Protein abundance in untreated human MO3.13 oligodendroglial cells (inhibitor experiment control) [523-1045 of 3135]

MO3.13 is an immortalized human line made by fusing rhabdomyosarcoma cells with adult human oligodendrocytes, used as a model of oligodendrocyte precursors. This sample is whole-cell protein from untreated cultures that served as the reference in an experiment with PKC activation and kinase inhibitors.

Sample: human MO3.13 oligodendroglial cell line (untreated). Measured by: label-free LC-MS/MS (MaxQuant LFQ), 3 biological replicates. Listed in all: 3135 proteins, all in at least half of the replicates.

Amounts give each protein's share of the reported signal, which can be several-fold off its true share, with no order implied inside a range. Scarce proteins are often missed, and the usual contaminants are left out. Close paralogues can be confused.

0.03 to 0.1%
Symbol,Protein name
ACTL6A,Actin-like protein 6A
AK2,"Adenylate kinase 2, mitochondrial"
ALDH7A1,Alpha-aminoadipic semialdehyde dehydrogenase
AP2A1,AP-2 complex subunit alpha-1
ARPC4,Actin-related protein 2/3 complex subunit 4
BCHE,Cholinesterase
BIN1,Myc box-dependent-interacting protein 1
CBS,Cystathionine beta-synthase
CPNE1,Copine-1
CSRP1,Cysteine and glycine-rich protein 1
CTNNB1,Catenin beta-1
EIF3G,Eukaryotic translation initiation factor 3 subunit G
EIF3L,Eukaryotic translation initiation factor 3 subunit L
FKBP10,Peptidyl-prolyl cis-trans isomerase FKBP10
GLUD1/GLUD2,"Glutamate dehydrogenase 1, mitochondrial"
GNB2,Guanine nucleotide-binding protein G(I)/G(S)/G(T) subunit beta-2
GPD2,"Glycerol-3-phosphate dehydrogenase, mitochondrial"
HDAC2,Histone deacetylase 2
IGF2BP3,Insulin-like growth factor 2 mRNA-binding protein 3
MAGOHB,Protein mago nashi homolog 2
NAA15,"N-alpha-acetyltransferase 15, NatA auxiliary subunit"
P4HA1,Prolyl 4-hydroxylase subunit alpha-1
PAFAH1B3,Platelet-activating factor acetylhydrolase IB subunit alpha1
PAK2,Serine/threonine-protein kinase PAK 2
PLS3,Plastin-3
PSMC4,26S proteasome regulatory subunit 6B
PSMD1,26S proteasome non-ATPase regulatory subunit 1
PUF60,Poly(U)-binding-splicing factor PUF60
RBM3,RNA-binding protein 3
RCC1,Regulator of chromosome condensation
RPL21,Large ribosomal subunit protein eL21
RPN2,Dolichyl-diphosphooligosaccharide--protein glycosyltransferase subunit 2
RTRAF,"RNA transcription, translation and transport factor protein"
SAR1A,Small COPII coat GTPase SAR1A
SMARCA1,SWI/SNF-related matrix-associated actin-dependent regulator of chromatin subfamily A member 1
STT3A,Dolichyl-diphosphooligosaccharide--protein glycosyltransferase subunit STT3A
SUGT1,Protein SGT1 homolog
TARDBP,TAR DNA-binding protein 43
TMX1,Thioredoxin-related transmembrane protein 1
TPD52L2,Tumor protein D54
TRAP1,"Heat shock protein 75 kDa, mitochondrial"
UGDH,UDP-glucose 6-dehydrogenase
WDR1,WD repeat-containing protein 1

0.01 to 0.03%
Symbol,Description
ABCF1,ATP-binding cassette sub-family F member 1
ABCF2,ATP-binding cassette sub-family F member 2
ACACA,Acetyl-CoA carboxylase 1
ACADVL,"Very long-chain specific acyl-CoA dehydrogenase, mitochondrial"
ACAT1,"Acetyl-CoA acetyltransferase, mitochondrial"
ACOT7,Cytosolic acyl coenzyme A thioester hydrolase
ACSL3,Fatty acid CoA ligase Acsl3
ACTR1A,Alpha-centractin
ADAR,Double-stranded RNA-specific adenosine deaminase
ADSL,Adenylosuccinate lyase
AGPS,"Alkyldihydroxyacetonephosphate synthase, peroxisomal"
AHCYL2,Adenosylhomocysteinase 3
AIFM1,"Apoptosis-inducing factor 1, mitochondrial"
AIMP2,Aminoacyl tRNA synthase complex-interacting multifunctional protein 2
AKR7A2,Aflatoxin B1 aldehyde reductase member 2
ALDH9A1,4-trimethylaminobutyraldehyde dehydrogenase
ALYREF,THO complex subunit 4
ANXA11,Annexin A11
AP1B1,AP-1 complex subunit beta-1
AP1G1,AP-1 complex subunit gamma-1
AP2M1,AP-2 complex subunit mu
API5,Apoptosis inhibitor 5
APMAP,Adipocyte plasma membrane-associated protein
ARHGAP1,Rho GTPase-activating protein 1
ARHGDIA,Rho GDP-dissociation inhibitor 1
ARHGEF2,Rho guanine nucleotide exchange factor 2
ARL1,ADP-ribosylation factor-like protein 1
ARPC1A,Actin-related protein 2/3 complex subunit 1A
ARPC1B,Actin-related protein 2/3 complex subunit 1B
ARPC3,Actin-related protein 2/3 complex subunit 3
ARPC5,Actin-related protein 2/3 complex subunit 5
ASNS,Asparagine synthetase [glutamine-hydrolyzing]
ATAD3A,ATPase family AAA domain-containing protein 3A
ATAD3B,ATPase family AAA domain-containing protein 3B
ATP1A1,Sodium/potassium-transporting ATPase subunit alpha-1
ATP1B3,Sodium/potassium-transporting ATPase subunit beta-3
ATP2A2,Sarcoplasmic/endoplasmic reticulum calcium ATPase 2
ATP2B1,Plasma membrane calcium-transporting ATPase 1
ATP5F1C,"ATP synthase F(1) complex subunit gamma, mitochondrial"
ATP5PB,"ATP synthase peripheral stalk subunit b, mitochondrial"
ATP5PO,"ATP synthase peripheral stalk subunit OSCP, mitochondrial"
ATP6V1A,V-type proton ATPase catalytic subunit A
ATP6V1B2,"V-type proton ATPase subunit B, brain isoform"
ATXN10,Ataxin-10
ATXN2L,Ataxin-2-like protein
BAG6,Large proline-rich protein BAG6
BAZ1B,Tyrosine-protein kinase BAZ1B
BCCIP,BRCA2 and CDKN1A-interacting protein
BLMH,Bleomycin hydrolase
BOLA2,BolA-like protein 2
BRAT1,Integrator complex assembly factor BRAT1
BRIX1,Ribosome biogenesis protein BRX1 homolog
BSG,Basigin
BTF3,Transcription factor BTF3
BYSL,Bystin
BZW1,eIF5-mimic protein 2
CAD,Multifunctional protein CAD
CAPN1,Calpain-1 catalytic subunit
CAPN2,Calpain-2 catalytic subunit
CARM1,Histone-arginine methyltransferase CARM1
CARS1,"Cysteine--tRNA ligase, cytoplasmic"
CASP3,Caspase-3
CCDC47,PAT complex subunit CCDC47
CDC123,Translation initiation factor eIF2 assembly protein
CDC37,Hsp90 co-chaperone Cdc37
CDC5L,Cell division cycle 5-like protein
CDKN2A,Cyclin-dependent kinase inhibitor 2A
CFL2,Cofilin-2
CHD4,Chromodomain-helicase-DNA-binding protein 4
CIAPIN1,Anamorsin
CIRBP,Cold-inducible RNA-binding protein
CKAP5,Cytoskeleton-associated protein 5
CLIC4,Chloride intracellular channel protein 4
CLTA,Clathrin light chain A
CMPK1,UMP-CMP kinase
CNDP2,Cytosolic non-specific dipeptidase
CNN2,Calponin-2
CNOT1,CCR4-NOT transcription complex subunit 1
CNP,"2',3'-cyclic-nucleotide 3'-phosphodiesterase"
COL14A1,Collagen alpha-1(XIV) chain
COMT,Catechol O-methyltransferase
COPE,Coatomer subunit epsilon
COPS2,COP9 signalosome complex subunit 2
COPS3,COP9 signalosome complex subunit 3
CORO1B,Coronin-1B
CORO7,Coronin-7
COX4I1,"Cytochrome c oxidase subunit 4 isoform 1, mitochondrial"
COX5A,"Cytochrome c oxidase subunit 5A, mitochondrial"
CPNE3,Copine-3
CPSF1,Cleavage and polyadenylation specificity factor subunit 1
CPSF6,Cleavage and polyadenylation specificity factor subunit 6
CPVL,Probable serine carboxypeptidase CPVL
CRKL,Crk-like protein
CSK,Tyrosine-protein kinase CSK
CSNK2A1/CSNK2A3,Casein kinase II subunit alpha
CSNK2A2,Casein kinase II subunit alpha'
CSNK2B,Casein kinase II subunit beta
CTBP2,C-terminal-binding protein 2
CTHRC1,Collagen triple helix repeat-containing protein 1
CTNNA1,Catenin alpha-1
CTNNBL1,Beta-catenin-like protein 1
CTNND1,Catenin delta-1
CUL3,Cullin-3
CYB5B,Cytochrome b5 type B
CYB5R3,NADH-cytochrome b5 reductase 3
CYC1,"Cytochrome c1, heme protein, mitochondrial"
CYFIP1,Cytoplasmic FMR1-interacting protein 1
CYP51A1,Lanosterol 14-alpha demethylase
DAZAP1,DAZ-associated protein 1
DBI,Acyl-CoA-binding protein
DCTN2,Dynactin subunit 2
DDX19A/DDX19B,ATP-dependent RNA helicase DDX19A
DDX39A,ATP-dependent RNA helicase DDX39A
DDX42,ATP-dependent RNA helicase DDX42
DDX6,Probable ATP-dependent RNA helicase DDX6
DHX30,ATP-dependent RNA helicase DHX30
DKC1,H/ACA ribonucleoprotein complex subunit DKC1
DLAT,"Dihydrolipoyllysine-residue acetyltransferase component of pyruvate dehydrogenase complex, mitochondrial"
DLD,"Dihydrolipoyl dehydrogenase, mitochondrial"
DNAJA2,DnaJ homolog subfamily A member 2
DNAJB1,DnaJ homolog subfamily B member 1
DNAJC7,DnaJ homolog subfamily C member 7
DNM1L,Dynamin-1-like protein
DRG1,Developmentally-regulated GTP-binding protein 1
DSTN,Destrin
DTYMK,Thymidylate kinase
DUT,"Deoxyuridine 5'-triphosphate nucleotidohydrolase, mitochondrial"
DYNC1LI1,Cytoplasmic dynein 1 light intermediate chain 1
DYNLL2,"Dynein light chain 2, cytoplasmic"
DYSF,Dysferlin
ECH1,"Delta(3,5)-Delta(2,4)-dienoyl-CoA isomerase, mitochondrial"
ECHS1,"Enoyl-CoA hydratase, mitochondrial"
ECPAS,Proteasome adapter and scaffold protein ECM29
EDC4,Enhancer of mRNA-decapping protein 4
EIF1AX/EIF1AY,"Eukaryotic translation initiation factor 1A, X-chromosomal"
EIF2A,Eukaryotic translation initiation factor 2A
EIF2AK2,"Interferon-induced, double-stranded RNA-activated protein kinase"
EIF2B3,Translation initiation factor eIF2B subunit gamma
EIF2S1,Eukaryotic translation initiation factor 2 subunit 1
EIF2S2,Eukaryotic translation initiation factor 2 subunit 2
EIF3H,Eukaryotic translation initiation factor 3 subunit H
EIF3K,Eukaryotic translation initiation factor 3 subunit K
EIF4A2,Eukaryotic initiation factor 4A-II
EIF4E,Eukaryotic translation initiation factor 4E
EIF6,Eukaryotic translation initiation factor 6
ELAC2,Zinc phosphodiesterase ELAC protein 2
ELOB,Elongin-B
ELOC,Elongin-C
EMC1,ER membrane protein complex subunit 1
ENAH,Protein enabled homolog
EPB41L3,Band 4.1-like protein 3
ERGIC1,Endoplasmic reticulum-Golgi intermediate compartment protein 1
ERH,Enhancer of rudimentary homolog
ERLIN2,Erlin-2
ERO1A,ERO1-like protein alpha
ERP44,Endoplasmic reticulum resident protein 44
ESYT1,Extended synaptotagmin-1
ETF1,Eukaryotic peptide chain release factor subunit 1
ETFA,"Electron transfer flavoprotein subunit alpha, mitochondrial"
EXOSC10,Exosome complex component 10
FABP3,"Fatty acid-binding protein, heart"
FAF2,FAS-associated factor 2
FARSA,Phenylalanine--tRNA ligase alpha subunit
FEN1,Flap endonuclease 1
FERMT2,Fermitin family homolog 2
FH,"Fumarate hydratase, mitochondrial"
FKBP1A,Peptidyl-prolyl cis-trans isomerase FKBP1A
FKBP3,Peptidyl-prolyl cis-trans isomerase FKBP3
FLII,Protein flightless-1 homolog
FLNB,Filamin-B
FUBP3,Far upstream element-binding protein 3
FXR1,RNA-binding protein FXR1
G3BP2,Ras GTPase-activating protein-binding protein 2
GALNT2,Polypeptide N-acetylgalactosaminyltransferase 2
GATM,"Glycine amidinotransferase, mitochondrial"
GBF1,Golgi-specific brefeldin A-resistance guanine nucleotide exchange factor 1
GLG1,Golgi apparatus protein 1
GNL1,Guanine nucleotide-binding protein-like 1
GNL3,Guanine nucleotide-binding protein-like 3
GPS1,COP9 signalosome complex subunit 1
GPX7,Glutathione peroxidase 7
GRB2,Growth factor receptor-bound protein 2
GRWD1,Glutamate-rich WD repeat-containing protein 1
GSR,"Glutathione reductase, mitochondrial"
GSS,Glutathione synthetase
GSTM3,Glutathione S-transferase Mu 3
GSTO1,Glutathione S-transferase omega-1
GTPBP4,GTP-binding protein 4
HACD3,Very-long-chain (3R)-3-hydroxyacyl-CoA dehydratase 3
HADH,"Hydroxyacyl-coenzyme A dehydrogenase, mitochondrial"
HADHA,"Trifunctional enzyme subunit alpha, mitochondrial"
HADHB,"Trifunctional enzyme subunit beta, mitochondrial"
HARS1,"Histidine--tRNA ligase, cytoplasmic"
HAT1,Histone acetyltransferase type B catalytic subunit
HCFC1,Host cell factor 1
HEATR1,HEAT repeat-containing protein 1
HK1,Hexokinase-1
HNRNPH3,Heterogeneous nuclear ribonucleoprotein H3
HNRNPUL2,Heterogeneous nuclear ribonucleoprotein U-like protein 2
HSD17B12,Very-long-chain 3-oxoacyl-CoA reductase
HSD17B4,Peroxisomal multifunctional enzyme type 2
HSP90AB4P,Putative heat shock protein HSP 90-beta 4
HTT,Huntingtin
HUWE1,E3 ubiquitin-protein ligase HUWE1
IARS2,"Isoleucine--tRNA ligase, mitochondrial"
IDE,Insulin-degrading enzyme
IMMT,MICOS complex subunit MIC60
ISYNA1,Inositol-3-phosphate synthase 1
KCTD12,BTB/POZ domain-containing protein KCTD12
KDM1A,Lysine-specific histone demethylase 1A
KHDRBS1,"KH domain-containing, RNA-binding, signal transduction-associated protein 1"
KIF5B,Kinesin-1 heavy chain
KIFC1,Kinesin-like protein KIFC1
KLC1,Kinesin light chain 1
KPNA4,Importin subunit alpha-3
KPNA6,Importin subunit alpha-7
LAMB1,Laminin subunit beta-1
LASP1,LIM and SH3 domain protein 1
LBR,Delta(14)-sterol reductase LBR
LIMS1/LIMS3,LIM and senescent cell antigen-like-containing domain protein 1
LMNB2,Lamin-B2
LONP1,"Lon protease homolog, mitochondrial"
LPCAT1,Lysophosphatidylcholine acyltransferase 1
LRRC47,Leucine-rich repeat-containing protein 47
LTA4H,Leukotriene A-4 hydrolase
MANF,Mesencephalic astrocyte-derived neurotrophic factor
MAP1A,Microtubule-associated protein 1A
MARS1,"Methionine--tRNA ligase, cytoplasmic"
MAT2B,Methionine adenosyltransferase 2 subunit beta
MCMBP,Mini-chromosome maintenance complex-binding protein
MCTS1,Malignant T-cell-amplified sequence 1
MDC1,Mediator of DNA damage checkpoint protein 1
MDN1,Midasin
METAP2,Methionine aminopeptidase 2
MOGS,Mannosyl-oligosaccharide glucosidase
MPST,3-mercaptopyruvate sulfurtransferase
MRPS34,Small ribosomal subunit protein mS34
MSH6,DNA mismatch repair protein Msh6
MSTN,Growth/differentiation factor 8
MT-CO2,Cytochrome c oxidase subunit 2
MTA2,Metastasis-associated protein MTA2
MTCH2,Mitochondrial carrier homolog 2
MTHFD1L,"Monofunctional C1-tetrahydrofolate synthase, mitochondrial"
MTREX,Exosome RNA helicase MTR4
MYG1,MYG1 exonuclease
MYH10,Myosin-10
NAA50,N-alpha-acetyltransferase 50
NAT10,RNA cytidine acetyltransferase
NCALD,Neurocalcin-delta
NCAPG,Condensin complex subunit 3
NCAPH,Condensin complex subunit 2
NCBP1,Nuclear cap-binding protein subunit 1
NCL,Nucleolin
NDUFS1,"NADH-ubiquinone oxidoreductase 75 kDa subunit, mitochondrial"
NDUFS3,"NADH dehydrogenase [ubiquinone] iron-sulfur protein 3, mitochondrial"
NIBAN2,Protein Niban 2
NIPSNAP1,Protein NipSnap homolog 1
NMT1,Glycylpeptide N-tetradecanoyltransferase 1
NOMO2/NOMO1/NOMO3,BOS complex subunit NOMO2
NOP2,28S rRNA (cytosine(4447)-C(5))-methyltransferase
NRDC,Nardilysin
NSDHL,"Sterol-4-alpha-carboxylate 3-dehydrogenase, decarboxylating"
NSF,Vesicle-fusing ATPase
NSFL1C,NSFL1 cofactor p47
NSUN2,RNA cytosine C(5)-methyltransferase NSUN2
NT5DC1,5'-nucleotidase domain-containing protein 1
NT5DC2,5'-nucleotidase domain-containing protein 2
NUDT5,ADP-sugar pyrophosphatase
NUP155,Nuclear pore complex protein Nup155
NUP205,Nuclear pore complex protein Nup205
NUP98,Nuclear pore complex protein Nup98-Nup96
OAT,"Ornithine aminotransferase, mitochondrial"
OGDH,2-oxoglutarate dehydrogenase complex component E1
OTUB1,Ubiquitin thioesterase OTUB1
OXSR1,Serine/threonine-protein kinase OSR1
P3H1,Prolyl 3-hydroxylase 1
PABPN1/BCL2L2,Polyadenylate-binding protein 2
PAFAH1B2,Platelet-activating factor acetylhydrolase IB subunit alpha2
PALLD,Palladin
PARVA,Alpha-parvin
PC,"Pyruvate carboxylase, mitochondrial"
PDCD11,Protein RRP5 homolog
PDCD6,Programmed cell death protein 6
PDHA1,"Pyruvate dehydrogenase E1 component subunit alpha, somatic form, mitochondrial"
PDHB,"Pyruvate dehydrogenase E1 component subunit beta, mitochondrial"
PDLIM5,PDZ and LIM domain protein 5
PDLIM7,PDZ and LIM domain protein 7
PDS5B,Sister chromatid cohesion protein PDS5 homolog B
PEPD,Xaa-Pro dipeptidase
PES1,Pescadillo homolog
PFDN2,Prefoldin subunit 2
PFKP,"ATP-dependent 6-phosphofructokinase, platelet type"
PFN2,Profilin-2
PGLS,6-phosphogluconolactonase
PGM1,Phosphoglucomutase-1
PGRMC1,Membrane-associated progesterone receptor component 1
PGRMC2,Membrane-associated progesterone receptor component 2
PITPNB,Phosphatidylinositol transfer protein beta isoform
PLOD2,"Procollagen-lysine,2-oxoglutarate 5-dioxygenase 2"
PNPT1,"Polyribonucleotide nucleotidyltransferase 1, mitochondrial"
POGLUT3,Protein O-glucosyltransferase 3
POLD1,DNA polymerase delta catalytic subunit
POLR2B,DNA-directed RNA polymerase II subunit RPB2
POR,NADPH--cytochrome P450 reductase
PPID,Peptidyl-prolyl cis-trans isomerase D
PPIH,Peptidyl-prolyl cis-trans isomerase H
PPME1,Protein phosphatase methylesterase 1
PPP2R2A,Serine/threonine-protein phosphatase 2A 55 kDa regulatory subunit B alpha isoform
PPP3CA,Protein phosphatase 3 catalytic subunit alpha
PPT1,Palmitoyl-protein thioesterase 1
PRDX4,Peroxiredoxin-4
PRKACA/PRKACB,cAMP-dependent protein kinase catalytic subunit alpha
PRMT5,Protein arginine N-methyltransferase 5
PRPF4,U4/U6 small nuclear ribonucleoprotein Prp4
PRPF6,Pre-mRNA-processing factor 6
PSMA3,Proteasome subunit alpha type-3
PSMA4,Proteasome subunit alpha type-4
PSMB1,Proteasome subunit beta type-1
PSMB3,Proteasome subunit beta type-3
PSMB5,Proteasome subunit beta type-5
PSMD12,26S proteasome non-ATPase regulatory subunit 12
PSMD14,26S proteasome non-ATPase regulatory subunit 14
PSMD4,26S proteasome non-ATPase regulatory subunit 4
PSMD5,26S proteasome non-ATPase regulatory subunit 5
PSMD6,26S proteasome non-ATPase regulatory subunit 6
PSMD7,26S proteasome non-ATPase regulatory subunit 7
PSMD8,26S proteasome non-ATPase regulatory subunit 8
PSME2,Proteasome activator complex subunit 2
PSME3,Proteasome activator complex subunit 3
PSME4,Proteasome activator complex subunit 4
PSPC1,Paraspeckle component 1
PTK7,Inactive tyrosine-protein kinase 7
PTPN1,Tyrosine-protein phosphatase non-receptor type 1
PYCR1,"Pyrroline-5-carboxylate reductase 1, mitochondrial"
PYGB,"Glycogen phosphorylase, brain form"
QKI,KH domain-containing RNA-binding protein QKI
QPRT,Nicotinate-nucleotide pyrophosphorylase [carboxylating]
RAB10,Ras-related protein Rab-10
RAB5A,Ras-related protein Rab-5A
RAB6A,Ras-related protein Rab-6A
RAC1,Ras-related C3 botulinum toxin substrate 1
RAD23B,UV excision repair protein RAD23 homolog B
RAE1,mRNA export factor RAE1
RALA,Ras-related protein Ral-A
RAVER1,Ribonucleoprotein PTB-binding 1
RBM12,RNA-binding protein 12
RBM4,RNA-binding protein 4
RBMX,"RNA-binding motif protein, X chromosome"
RECQL,ATP-dependent DNA helicase Q1
RO60,RNA-binding protein RO60
RPA1,Replication protein A 70 kDa DNA-binding subunit
RPA2,Replication protein A 32 kDa subunit
RPL17,Large ribosomal subunit protein uL22
RPL26L1/RPL26,Ribosomal protein uL24-like
RPL28,Large ribosomal subunit protein eL28
RPL35A,Large ribosomal subunit protein eL33
RPL7L1,Ribosomal protein uL30-like
RPL8,Large ribosomal subunit protein uL2
RPRD1B,Regulation of nuclear pre-mRNA domain-containing protein 1B
RPS15,Small ribosomal subunit protein uS19
RPS27L,Ribosomal protein eS27-like
RRP12,RRP12-like protein
RRP9,U3 small nucleolar RNA-interacting protein 2
RRS1,Ribosome biogenesis regulatory protein homolog
RTN4,Reticulon-4
RTTN,Rotatin
SAE1,SUMO-activating enzyme subunit 1
SAFB,Scaffold attachment factor B1
SAMM50,Sorting and assembly machinery component 50 homolog
SART3,"Spliceosome associated factor 3, U4/U6 recycling protein"
SBDS,Ribosome maturation protein SBDS
SCCPDH,Saccharopine dehydrogenase-like oxidoreductase
SCP2,Sterol carrier protein 2
SEC11A,Signal peptidase complex catalytic subunit SEC11A
SEC13,Protein SEC13 homolog
SEC23A,Protein transport protein Sec23A
SEC24C,Protein transport protein Sec24C
SERPINI1,Neuroserpin
SF1,Splicing factor 1
SF3A2,Splicing factor 3A subunit 2
SF3B2,Splicing factor 3B subunit 2
SF3B4,Splicing factor 3B subunit 4
SFXN1,Sideroflexin-1
SGTA,Small glutamine-rich tetratricopeptide repeat-containing protein alpha
SH3GL1,Endophilin-A2
SH3GLB1,Endophilin-B1
SKP1,S-phase kinase-associated protein 1
SKP2,S-phase kinase-associated protein 2
SLC25A11,Mitochondrial 2-oxoglutarate/malate carrier protein
SMARCA4,SWI/SNF-related matrix-associated actin-dependent regulator of chromatin subfamily A member 4
SMARCA5,SWI/SNF-related matrix-associated actin-dependent regulator of chromatin subfamily A member 5
SMARCC1,SWI/SNF complex subunit SMARCC1
SMC2,Structural maintenance of chromosomes protein 2
SMC4,Structural maintenance of chromosomes protein 4
SMCHD1,Structural maintenance of chromosomes flexible hinge domain-containing protein 1
SNRNP70,U1 small nuclear ribonucleoprotein 70 kDa
SNRPA,U1 small nuclear ribonucleoprotein A
SNRPA1,U2 small nuclear ribonucleoprotein A'
SNRPD2,Small nuclear ribonucleoprotein Sm D2
SNRPE,Small nuclear ribonucleoprotein E
SNRPG/SNRPGP15,Small nuclear ribonucleoprotein G
SNU13,NHP2-like protein 1
SNX1,Sorting nexin-1
SNX3,Sorting nexin-3
SOD1,Superoxide dismutase [Cu-Zn]
SOD2,"Superoxide dismutase [Mn], mitochondrial"
SPARC,SPARC
SPATS2L,SPATS2-like protein
SRI,Sorcin
SRP68,Signal recognition particle subunit SRP68
SRP9,Signal recognition particle 9 kDa protein
SRPRB,Signal recognition particle receptor subunit beta
SRRT,Serrate RNA effector molecule homolog
SRSF9,Serine/arginine-rich splicing factor 9
SSR1,Translocon-associated protein subunit alpha
SSR4,Translocon-associated protein subunit delta
STAT1,Signal transducer and activator of transcription 1-alpha/beta
STAU1,Double-stranded RNA-binding protein Staufen homolog 1
STK26,Serine/threonine-protein kinase 26
STT3B,Dolichyl-diphosphooligosaccharide--protein glycosyltransferase subunit STT3B
SUCLA2,"Succinate--CoA ligase [ADP-forming] subunit beta, mitochondrial"
SUPT16H,FACT complex subunit SPT16
SURF4,Surfeit locus protein 4
TCAF1,TRPM8 channel-associated factor 1
TCEA1,Transcription elongation factor A protein 1
TCERG1,Transcription elongation regulator 1
TECR,Very-long-chain enoyl-CoA reductase
THOC3,THO complex subunit 3
THOP1,Thimet oligopeptidase
TIA1,Cytotoxic granule associated RNA binding protein TIA1
TIMM44,Mitochondrial import inner membrane translocase subunit TIM44
TK1,"Thymidine kinase, cytosolic"
TMED10,Transmembrane emp24 domain-containing protein 10
TMED9,Transmembrane emp24 domain-containing protein 9
TMEM43,Transmembrane protein 43
TOMM34,Mitochondrial import receptor subunit TOM34
TOMM40,Mitochondrial import receptor subunit TOM40 homolog
TOP2A,DNA topoisomerase 2-alpha
TPM3,Tropomyosin alpha-3 chain
TPM4,Tropomyosin alpha-4 chain
TRIP12,E3 ubiquitin-protein ligase TRIP12
TRIP13,Pachytene checkpoint protein 2 homolog
TRMT10C,tRNA methyltransferase 10 homolog C
TRMT112,Multifunctional methyltransferase subunit TRM112-like protein
TSN,Translin
TTN,Titin
TUBB8/TUBB8B,Tubulin beta-8 chain
TWF2,Twinfilin-2
TXNDC12,Thioredoxin domain-containing protein 12
TXNRD1,"Thioredoxin reductase 1, cytoplasmic"
UBA2,SUMO-activating enzyme subunit 2
UBA6,Ubiquitin-like modifier-activating enzyme 6
UBAP2L,Ubiquitin-associated protein 2-like
UBE2C,Ubiquitin-conjugating enzyme E2 C
UBE2D2/UBE2D3/UBE2D4/…,Ubiquitin-conjugating enzyme E2 D2
UBE2K,Ubiquitin-conjugating enzyme E2 K
UBLCP1,Ubiquitin-like domain-containing CTD phosphatase 1
UBQLN1,Ubiquilin-1
UBR4,E3 ubiquitin-protein ligase UBR4
UGGT1,UDP-glucose:glycoprotein glucosyltransferase 1
UGP2,UTP--glucose-1-phosphate uridylyltransferase
UMPS,Uridine 5'-monophosphate synthase
UQCRC2,"Cytochrome b-c1 complex subunit 2, mitochondrial"
UROD,Uroporphyrinogen decarboxylase
USP10,Ubiquitin carboxyl-terminal hydrolase 10
USP14,Ubiquitin carboxyl-terminal hydrolase 14
USP39,Ubiquitin carboxyl-terminal hydrolase 39
UTRN,Utrophin
VAPA,Vesicle-associated membrane protein-associated protein A
VASP,Vasodilator-stimulated phosphoprotein
VAT1,Synaptic vesicle membrane protein VAT-1 homolog
VBP1,Prefoldin subunit 3
VDAC3,Non-selective voltage-gated ion channel VDAC3
VPS35,Vacuolar protein sorting-associated protein 35
XPNPEP1,Xaa-Pro aminopeptidase 1
XPO5,Exportin-5
XPO7,Exportin-7
XRN2,5'-3' exoribonuclease 2
YWHAQ,14-3-3 protein theta
ZC3H15,Zinc finger CCCH domain-containing protein 15